**S (Spike glycoprotein) in Severe acute respiratory syndrome coronavirus 2 [P0DTC2]**

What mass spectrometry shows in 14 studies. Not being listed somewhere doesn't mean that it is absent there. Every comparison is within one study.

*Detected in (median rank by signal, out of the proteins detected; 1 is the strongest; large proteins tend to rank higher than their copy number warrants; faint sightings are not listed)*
nasal epithelium ALI culture (Homo sapiens with Severe acute respiratory syndrome coronavirus 2)	no. 29 of 4300 (1 study)
Vero E6 cells (Chlorocebus sabaeus with Severe acute respiratory syndrome coronavirus 2)	no. 42 of 5300 (4 studies, 11 to 170)
A549-hACE2 cells (Homo sapiens with Severe acute respiratory syndrome coronavirus 2)	no. 130 of 6700 (1 study)
Caco-2 cells (Homo sapiens with Severe acute respiratory syndrome coronavirus 2)	no. 160 of 6100 (2 studies, 120 to 190)
A549 cells (Homo sapiens with Severe acute respiratory syndrome coronavirus 2)	no. 170 of 6000 (2 studies, 57 to 280)
A549-ACE2 cells (Homo sapiens with Severe acute respiratory syndrome coronavirus 2)	no. 240 of 5700 (3 studies, 11 to 1100)
AC16 cells (Homo sapiens with Severe acute respiratory syndrome coronavirus 2)	no. 220 of 4400 (1 study)
bronchial epithelial cells (Homo sapiens with Severe acute respiratory syndrome coronavirus 2)	no. 410 of 5400 (1 study)
HK-2 cells (Homo sapiens with Severe acute respiratory syndrome coronavirus 2)	no. 390 of 4300 (1 study)
SK-N-SH cells (Homo sapiens with Severe acute respiratory syndrome coronavirus 2)	no. 430 of 4600 (1 study)
Calu-3 cells (Homo sapiens with Severe acute respiratory syndrome coronavirus 2)	no. 620 of 7400 (3 studies, 10 to 2000)
293T cells (Homo sapiens with Severe acute respiratory syndrome coronavirus 2)	no. 830 of 7600 (1 study)
Huh7 cells (Homo sapiens with Severe acute respiratory syndrome coronavirus 2)	no. 880 of 5900 (2 studies, 270 to 1500)
bronchial epithelial cells (Homo sapiens with Severe acute respiratory syndrome-related coronavirus)	no. 1700 of 5400 (1 study)
alveolar type 2 epithelial cells (Homo sapiens with Severe acute respiratory syndrome coronavirus 2)	no. 2200 of 6000 (1 study)

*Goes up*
human 293T cells; SARS-CoV-2 infection (24 h) vs mock: 3.1-fold (n=3)
human A549-ACE2 cells; SARS-CoV-2 infection (6 h) vs mock: quantified only in SARS-CoV-2 6 h (n=4)
human A549-ACE2 cells; SARS-CoV-2 infection (24 h) vs mock: quantified only in SARS-CoV-2 24 h (n=4)
human A549-ACE2 cells; SARS-CoV-2 infection (24 h) vs uninfected: 25-fold (n=2)
human A549-hACE2 cells; SARS-CoV-2 infection vs mock infection, both with DMSO: 4.1-fold (n=2)
human stem cell-derived lung alveolar type II epithelial cells; wild-type SARS-CoV-2 infection (48 h) vs uninfected: 18-fold (n=3)
primary normal human bronchial epithelial cells (NHBE) grown in culture; SARS-CoV infection vs mock, both vehicle-treated: 43-fold (n=6)
primary normal human bronchial epithelial cells (NHBE) grown in culture; SARS-CoV-2 infection vs mock, both vehicle-treated: 260-fold (n=6)
human Caco-2 cells; SARS-CoV-2 infection (24 h) vs mock: 2.5-fold (n=3)
human Calu-3 cells; SARS-CoV-2 infection (24 h) vs mock: 17-fold (n=3)
human Huh7 cells; SARS-CoV-2 infection (24 h) vs mock: 1.8-fold (n=3)
primary human nasal epithelial cells differentiated at air-liquid interface; SARS-CoV-2 infection (72 h) vs mock infection: 17-fold (n=6)
Vero E6 African green monkey kidney cells; SARS-CoV-2 infection (24 h) vs mock: 48-fold (n=3)

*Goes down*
human A549-ACE2 cells; DZNep vs vehicle, SARS-CoV-2 infected: 3.4-fold (n=4)
human A549-hACE2 cells; UNC0642 vs DMSO, SARS-CoV-2 infected: 1.3-fold (n=2)
human stem cell-derived lung alveolar type II epithelial cells; nsp15 H235A EndoU mutant vs wild-type SARS-CoV-2 (72 h): 2.1-fold (n=3)
human stem cell-derived lung alveolar type II epithelial cells; nsp15 K290A EndoU mutant vs wild-type SARS-CoV-2 (72 h): 2.1-fold (n=3)
Vero E6 cells; 50 nM plitidepsin vs untreated, SARS-CoV-2 infected cells: 7.1-fold (n=3)

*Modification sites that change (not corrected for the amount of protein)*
K1028 ubiquitination (GlyGly-Lys) (P0DTC2): human A549-ACE2 cells; SARS-CoV-2 infection (24 h) vs mock: quantified only in SARS-CoV-2 24 h (n=4)
K1038 ubiquitination (GlyGly-Lys) (P0DTC2): human A549-ACE2 cells; SARS-CoV-2 infection (24 h) vs mock: quantified only in SARS-CoV-2 24 h (n=4)
K1086 ubiquitination (GlyGly-Lys) (P0DTC2): human A549-ACE2 cells; SARS-CoV-2 infection (24 h) vs mock: quantified only in SARS-CoV-2 24 h (n=4)
K1255 ubiquitination (GlyGly-Lys) (P0DTC2): human A549-ACE2 cells; SARS-CoV-2 infection (24 h) vs mock: quantified only in SARS-CoV-2 24 h (n=4)
K1266 ubiquitination (GlyGly-Lys) (P0DTC2): human A549-ACE2 cells; SARS-CoV-2 infection (24 h) vs mock: quantified only in SARS-CoV-2 24 h (n=4)
K1269 ubiquitination (GlyGly-Lys) (P0DTC2): human A549-ACE2 cells; SARS-CoV-2 infection (24 h) vs mock: quantified only in SARS-CoV-2 24 h (n=4)
K195 ubiquitination (GlyGly-Lys) (P0DTC2): human A549-ACE2 cells; SARS-CoV-2 infection (24 h) vs mock: quantified only in SARS-CoV-2 24 h (n=4)
K206 ubiquitination (GlyGly-Lys) (P0DTC2): human A549-ACE2 cells; SARS-CoV-2 infection (24 h) vs mock: quantified only in SARS-CoV-2 24 h (n=4)
K304 ubiquitination (GlyGly-Lys) (P0DTC2): human A549-ACE2 cells; SARS-CoV-2 infection (24 h) vs mock: quantified only in SARS-CoV-2 24 h (n=4)
K310 ubiquitination (GlyGly-Lys) (P0DTC2): human A549-ACE2 cells; SARS-CoV-2 infection (24 h) vs mock: quantified only in SARS-CoV-2 24 h (n=4)
K41 ubiquitination (GlyGly-Lys) (P0DTC2): human A549-ACE2 cells; SARS-CoV-2 infection (24 h) vs mock: quantified only in SARS-CoV-2 24 h (n=4)
K417 ubiquitination (GlyGly-Lys) (P0DTC2): human A549-ACE2 cells; SARS-CoV-2 infection (24 h) vs mock: quantified only in SARS-CoV-2 24 h (n=4)
K444 ubiquitination (GlyGly-Lys) (P0DTC2): human A549-ACE2 cells; SARS-CoV-2 infection (24 h) vs mock: quantified only in SARS-CoV-2 24 h (n=4)
K529 ubiquitination (GlyGly-Lys) (P0DTC2): human A549-ACE2 cells; SARS-CoV-2 infection (24 h) vs mock: quantified only in SARS-CoV-2 24 h (n=4)
K535 ubiquitination (GlyGly-Lys) (P0DTC2): human A549-ACE2 cells; SARS-CoV-2 infection (24 h) vs mock: quantified only in SARS-CoV-2 24 h (n=4)
K776 ubiquitination (GlyGly-Lys) (P0DTC2): human A549-ACE2 cells; SARS-CoV-2 infection (24 h) vs mock: quantified only in SARS-CoV-2 24 h (n=4)
K786 ubiquitination (GlyGly-Lys) (P0DTC2): human A549-ACE2 cells; SARS-CoV-2 infection (24 h) vs mock: quantified only in SARS-CoV-2 24 h (n=4)
K790 ubiquitination (GlyGly-Lys) (P0DTC2): human A549-ACE2 cells; SARS-CoV-2 infection (24 h) vs mock: quantified only in SARS-CoV-2 24 h (n=4)
K795 ubiquitination (GlyGly-Lys) (P0DTC2): human A549-ACE2 cells; SARS-CoV-2 infection (24 h) vs mock: quantified only in SARS-CoV-2 24 h (n=4)
K825 ubiquitination (GlyGly-Lys) (P0DTC2): human A549-ACE2 cells; SARS-CoV-2 infection (24 h) vs mock: quantified only in SARS-CoV-2 24 h (n=4)
K835 ubiquitination (GlyGly-Lys) (P0DTC2): human A549-ACE2 cells; SARS-CoV-2 infection (24 h) vs mock: quantified only in SARS-CoV-2 24 h (n=4)
K921 ubiquitination (GlyGly-Lys) (P0DTC2): human A549-ACE2 cells; SARS-CoV-2 infection (24 h) vs mock: quantified only in SARS-CoV-2 24 h (n=4)
K933 ubiquitination (GlyGly-Lys) (P0DTC2): human A549-ACE2 cells; SARS-CoV-2 infection (24 h) vs mock: quantified only in SARS-CoV-2 24 h (n=4)
K947 ubiquitination (GlyGly-Lys) (P0DTC2): human A549-ACE2 cells; SARS-CoV-2 infection (24 h) vs mock: quantified only in SARS-CoV-2 24 h (n=4)
K97 ubiquitination (GlyGly-Lys) (P0DTC2): human A549-ACE2 cells; SARS-CoV-2 infection (24 h) vs mock: quantified only in SARS-CoV-2 24 h (n=4)